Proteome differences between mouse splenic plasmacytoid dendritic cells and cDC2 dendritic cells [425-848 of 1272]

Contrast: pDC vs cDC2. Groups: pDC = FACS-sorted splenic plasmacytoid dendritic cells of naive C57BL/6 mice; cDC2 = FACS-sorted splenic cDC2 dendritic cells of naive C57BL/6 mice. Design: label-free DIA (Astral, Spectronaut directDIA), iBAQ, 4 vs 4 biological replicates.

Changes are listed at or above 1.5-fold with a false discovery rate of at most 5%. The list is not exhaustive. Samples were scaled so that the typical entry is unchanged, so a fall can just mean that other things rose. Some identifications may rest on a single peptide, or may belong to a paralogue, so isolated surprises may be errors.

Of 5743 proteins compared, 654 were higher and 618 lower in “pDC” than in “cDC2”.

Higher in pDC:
Gene name,Fold change,Consistent replicates
Snx29,3.3x,4/4
Aacs,3.3x,4/4
Josd2,3.3x,4/4
Eloc,3.3x,4/4
Rps28,3.3x,4/4
Ly86,3.3x,4/4
Jade3,3.3x,2/2
Kmo,3.2x,4/4
Kctd18,3.2x,3/3
Dhcr24,3.2x,4/4
Adi1,3.2x,4/4
Tbc1d8,3.2x,4/4
Mtcl2,3.2x,4/4
Nt5m,3.2x,4/4
Sf3b4,3.2x,4/4
Blnk,3.2x,4/4
Lamtor3,3.2x,4/4
Dhcr7,3.2x,4/4
Arid3a,3.1x,4/4
Srp9,3.1x,4/4
Zeb2,3.1x,4/4
Gatd3,3.1x,4/4
Crtc1,3.1x,4/4
Ppif,3.1x,4/4
Cd180,3.1x,4/4
Ube2i,3.1x,4/4
Polr3h,3.1x,4/4
Galk1,3.1x,4/4
Lsm6,3x,4/4
Als2,3x,4/4
Eny2,3x,4/4
Atp5me,3x,4/4
Cox4i1,3x,4/4
Sh2b2,3x,4/4
Coa5,2.9x,4/4
Fam3c,2.9x,4/4
Hmgcs1,2.9x,4/4
Cmc2,2.9x,3/3
Ak3,2.9x,4/4
Flnb,2.9x,4/4
Aldoc,2.9x,4/4
Mvd,2.9x,4/4
Ndufb3,2.9x,2/2
Uqcr10,2.9x,4/4
Yrdc,2.9x,4/4
Ndufa2,2.9x,4/4
Kxd1,2.9x,4/4
Rilpl2,2.9x,4/4
Ndufb5,2.8x,4/4
Isoc2a,2.8x,4/4
Selenos,2.8x,4/4
Gng12,2.8x,4/4
Fahd1,2.8x,4/4
Ubl5,2.8x,4/4
Hint3,2.8x,4/4
Gne,2.8x,4/4
Cox16,2.7x,3/3
Arhgap17,2.7x,4/4
Fkbp2,2.7x,4/4
Spr,2.7x,4/4
Gorasp2,2.7x,4/4
Sharpin,2.7x,4/4
Msmo1,2.7x,4/4
St8sia4,2.7x,4/4
Skp1,2.7x,4/4
Hvcn1,2.6x,4/4
Samsn1,2.6x,4/4
Chp1,2.6x,4/4
Dgke,2.6x,4/4
H2-Q7,2.6x,4/4
Hm13,2.6x,4/4
Rexo2,2.6x,4/4
Akt1s1,2.6x,4/4
Epha2,2.6x,4/4
Nt5c,2.6x,4/4
Rassf4,2.6x,4/4
Yipf6,2.6x,4/4
Ufc1,2.6x,4/4
Slc25a12,2.6x,4/4
Galnt12,2.6x,4/4
Nme3,2.6x,4/4
Sec24d,2.6x,4/4
Clec12a,2.6x,4/4
Kbtbd11,2.6x,4/4
Cyth4,2.5x,4/4
Tapt1,2.5x,4/4
Snx9,2.5x,4/4
Sdf2,2.5x,4/4
Psmg4,2.5x,4/4
Slc29a3,2.5x,4/4
Bnip3l,2.5x,4/4
Fam241a,2.5x,2/2
Rnasel,2.5x,4/4
Lyrm4,2.5x,4/4
Irf1,2.5x,3/3
Camlg,2.5x,4/4
Ndufb11,2.5x,4/4
Ceacam1,2.5x,4/4
Rgs10,2.5x,4/4
Arhgap24,2.4x,4/4
Ech1,2.4x,4/4
Rftn1,2.4x,4/4
Snrpf,2.4x,4/4
Irf7,2.4x,4/4
Spn,2.4x,4/4
Ptms,2.4x,4/4
Lsm2,2.4x,4/4
Agpat5,2.4x,4/4
Irf2bp2,2.4x,4/4
Mettl21A,2.4x,3/3
Mettl26,2.4x,4/4
Nudt16,2.4x,4/4
Nudt21,2.4x,4/4
Hpse,2.4x,4/4
Hddc2,2.4x,4/4
Ndufc2,2.3x,4/4
Ndufa13,2.3x,4/4
Stk26,2.3x,4/4
Klrd1,2.3x,4/4
Fam169b,2.3x,4/4
Manf,2.3x,4/4
Tmed2,2.3x,4/4
Abhd17b,2.3x,4/4
Ddrgk1,2.3x,4/4
Uchl3,2.3x,4/4
Ptar1,2.3x,4/4
Ly6e,2.3x,3/3
Coa7,2.3x,4/4
Tmem263,2.3x,4/4
Pml,2.3x,4/4
Inppl1,2.3x,4/4
Rhbdf2,2.3x,4/4
Rbm15b,2.3x,4/4
Ndufb4,2.3x,4/4
Tlr7,2.3x,4/4
Tex264,2.3x,4/4
Naa20,2.2x,4/4
Hsd17b7,2.2x,4/4
Bloc1s2,2.2x,4/4
Uso1,2.2x,4/4
Iqgap2,2.2x,4/4
C1galt1,2.2x,4/4
Bcl11a,2.2x,4/4
Lactb2,2.2x,4/4
Cnpy2,2.2x,4/4
Rbbp9,2.2x,4/4
Lpgat1,2.2x,4/4
Fis1,2.2x,4/4
Ndufa8,2.2x,4/4
Sms,2.2x,4/4
Ndufa7,2.2x,4/4
Nqo2,2.2x,4/4
Iqsec2,2.2x,4/4
Fchsd1,2.2x,4/4
Trim30a,2.2x,4/4
Dnajc3,2.2x,4/4
Bloc1s3,2.2x,4/4
Mtdh,2.2x,4/4
Slc9a9,2.1x,4/4
Ap3s2,2.1x,4/4
Ube2a,2.1x,4/4
Serinc3,2.1x,4/4
Nnt,2.1x,4/4
Sh2b1,2.1x,4/4
Clta,2.1x,4/4
Hmgcs2,2.1x,3/3
Bloc1s5,2.1x,4/4
As3mt,2.1x,4/4
Eef1e1,2.1x,4/4
Btd,2.1x,4/4
Sod2,2.1x,4/4
Cib1,2.1x,4/4
Arhgap5,2.1x,4/4
Mef2d,2.1x,4/4
Dgkz,2.1x,4/4
Tusc1,2.1x,4/4
Gmfb,2.1x,4/4
Rufy1,2.1x,4/4
Agtrap,2.1x,4/4
Selenot,2.1x,4/4
Fyn,2.1x,4/4
Mknk1,2x,4/4
Sumo2,2x,4/4
Acsl1,2x,4/4
Abhd6,2x,4/4
Hyou1,2x,4/4
Ddhd2,2x,4/4
Arfgap3,2x,4/4
Snrpc,2x,4/4
Hsp90b1,2x,4/4
Dipk2a,2x,4/4
Wars2,2x,4/4
Eps15,2x,4/4
Prdx3,2x,4/4
Hsdl2,2x,4/4
Cpne2,2x,4/4
Setd7,2x,4/4
Fmnl2,2x,4/4
Slc25a22,2x,4/4
Lman2l,2x,4/4
Ctsb,2x,4/4
Palm,2x,4/4
Cbx4,2x,4/4
Sar1b,2x,4/4
Cpped1,2x,4/4
Ndufs5,2x,4/4
Sell,2x,4/4
Hdac5,2x,4/4
Mafk,2x,4/4
Hspa13,2x,4/4
Rrbp1,2x,4/4
Tmed9,2x,4/4

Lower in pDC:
Gene name,Fold change,Consistent replicates
Stat5a,2.9x,4/4
Stard7,2.9x,2/2
Lyst,2.9x,4/4
Gbp2,2.9x,4/4
Patz1,2.8x,3/3
Anxa1,2.8x,4/4
Znf652,2.8x,3/3
Ncf2,2.8x,4/4
Slc12a2,2.8x,3/3
Efhd2,2.8x,4/4
Foxo1,2.8x,3/3
Pak1,2.8x,4/4
Ncf4,2.8x,4/4
Nrde2,2.8x,2/2
Cryz,2.8x,4/4
Cbr3,2.7x,3/3
Daglb,2.7x,2/2
Pan2,2.7x,4/4
Smc4,2.7x,4/4
Spi1,2.7x,4/4
Pola2,2.7x,4/4
Znf668,2.7x,2/2
Emb,2.7x,3/3
Mcm7,2.7x,4/4
Myo1f,2.7x,4/4
Arhgap6,2.7x,4/4
Pxk,2.7x,4/4
Haus6,2.7x,3/3
Cdca7l,2.7x,3/3
L3mbtl2,2.7x,3/3
Casp7,2.7x,4/4
Mcm2,2.6x,4/4
Polr1b,2.6x,4/4
Smarcad1,2.6x,4/4
Zbp1,2.6x,4/4
Pola1,2.6x,3/3
Lpcat1,2.6x,4/4
Mcm6,2.6x,4/4
Klhl18,2.6x,2/2
Ncapd3,2.6x,3/3
Plxnc1,2.6x,4/4
Eri1,2.5x,4/4
Lrrc8c,2.5x,4/4
Mcm4,2.5x,4/4
Gsto1,2.5x,4/4
Baz2b,2.5x,4/4
Kmt2c,2.5x,3/3
Fam118b,2.5x,3/3
Herc1,2.5x,2/2
Rufy3,2.5x,4/4
Sumf1,2.5x,4/4
Nsd1,2.5x,4/4
Ptgis,2.5x,2/2
Itga1,2.5x,2/2
Mcm3,2.5x,4/4
Ppt1,2.5x,4/4
Prmt9,2.5x,2/2
Myo1d,2.5x,4/4
Mga,2.5x,2/2
Stub1,2.5x,4/4
Fhl3,2.5x,4/4
C3,2.4x,4/4
Galm,2.4x,2/2
Tecpr1,2.4x,3/3
Icam2,2.4x,4/4
Acd,2.4x,2/2
Dhrs1,2.4x,4/4
Slfn9,2.4x,3/3
N4bp2,2.4x,4/4
Bach1,2.4x,3/3
Ggct,2.4x,4/4
Lin54,2.4x,4/4
Noc2l,2.4x,4/4
Noc3l,2.4x,4/4
Map3k3,2.4x,4/4
Mtr,2.4x,4/4
Mrps17,2.4x,4/4
Lpcat2,2.4x,3/3
Atad2,2.4x,4/4
Grwd1,2.3x,4/4
H2-Ab1,2.3x,4/4
Dhx34,2.3x,4/4
Abhd12,2.3x,4/4
Rhof,2.3x,3/3
Cd9,2.3x,2/2
Ampd3,2.3x,4/4
Itga2b,2.3x,4/4
Fgg,2.3x,4/4
Spata13,2.3x,3/3
Haus4,2.3x,4/4
Mtmr4,2.3x,3/3
Nrbf2,2.3x,4/4
Dapk2,2.3x,2/2
B4galnt1,2.3x,4/4
Haus7,2.3x,4/4
Cd82,2.2x,4/4
Cebpz,2.2x,4/4
Katna1,2.2x,3/3
Rap1gds1,2.2x,4/4
Emsy,2.2x,4/4
Ndufaf7,2.2x,4/4
Smg5,2.2x,4/4
Tppp3,2.2x,4/4
Dip2b,2.2x,4/4
Thbs1,2.2x,4/4
Mrtfa,2.2x,4/4
Q3UE31,2.2x,4/4
Rrp15,2.2x,3/3
Nom1,2.2x,4/4
Tmco6,2.2x,3/3
Rpf2,2.2x,4/4
Suz12,2.2x,4/4
Stom,2.2x,4/4
Rap1gap2,2.2x,4/4
Myadm,2.2x,4/4
Clip1,2.2x,4/4
Znf622,2.2x,4/4
P01864,2.1x,4/4
Atp1b3,2.1x,4/4
Siglec10,2.1x,4/4
Epg5,2.1x,4/4
Mtmr9,2.1x,4/4
P01634,2.1x,3/3
Acbd6,2.1x,4/4
Mad2l1,2.1x,4/4
Sphk2,2.1x,4/4
Atxn3,2.1x,4/4
Ptk2b,2.1x,4/4
Rpf1,2.1x,4/4
Arrb1,2.1x,4/4
Zc3h12a,2.1x,3/3
Fhod1,2.1x,4/4
Lrrc25,2.1x,3/3
Rrp12,2.1x,4/4
Dusp11,2.1x,3/3
Mycbp2,2.1x,4/4
Mettl16,2.1x,4/4
Pygo2,2.1x,3/3
Cntrl,2.1x,4/4
Evi2b,2.1x,4/4
Polr1g,2.1x,3/3
Setd6,2.1x,3/3
Dennd4a,2.1x,4/4
Cluh,2.1x,4/4
Pdlim5,2.1x,4/4
Mink1,2.1x,4/4
H2-DMb1,2x,4/4
Trip13,2x,4/4
Kansl3,2x,4/4
Ulk3,2x,4/4
Sorl1,2x,4/4
Mapk8,2x,4/4
Ppan,2x,4/4
Ndc1,2x,4/4
Mlh1,2x,4/4
Itch,2x,4/4
Degs1,2x,4/4
Asah1,2x,4/4
Oat,2x,4/4
Tns3,2x,4/4
Niban2,2x,4/4
Mrtfb,2x,4/4
H2-Eb1,2x,4/4
Hat1,2x,4/4
Tex10,2x,4/4
Dck,2x,4/4
Atp11c,2x,4/4
Tbc1d10a,2x,4/4
Surf2,2x,3/3
Nabp1,2x,4/4
Znf800,2x,4/4
Prkd2,2x,4/4
Pacc1,2x,4/4
Tdrd7,2x,4/4
Dennd5a,2x,4/4
Plcl2,2x,4/4
Jade2,2x,4/4
Mcrs1,1.9x,4/4
H2-Aa,1.9x,4/4
Runx1,1.9x,4/4
Znf263,1.9x,3/3
Tut4,1.9x,4/4
Rcbtb1,1.9x,4/4
Rxra,1.9x,4/4
Fcf1,1.9x,4/4
Atg2a,1.9x,4/4
Ddx24,1.9x,4/4
Setdb2,1.9x,2/2
Akr7a2,1.9x,4/4
Rasa4,1.9x,4/4
Epb41,1.9x,4/4
Fcsk,1.9x,4/4
Znf385a,1.9x,4/4
Nip7,1.9x,4/4
Rab27b,1.9x,4/4
Dnmt3a,1.9x,4/4
Zc3h7b,1.9x,3/3
Kat6a,1.9x,4/4
Cyrib,1.9x,4/4
Fyttd1,1.9x,4/4
Zfc3h1,1.9x,4/4
Senp1,1.9x,4/4
Rrp1b,1.9x,4/4
Tdp1,1.9x,4/4
Ehd3,1.9x,4/4
Ddx54,1.9x,4/4
Utp20,1.9x,4/4
Myo1g,1.9x,4/4
Add1,1.9x,4/4
Stmn1,1.9x,4/4
Hexb,1.9x,4/4
Clip2,1.9x,3/3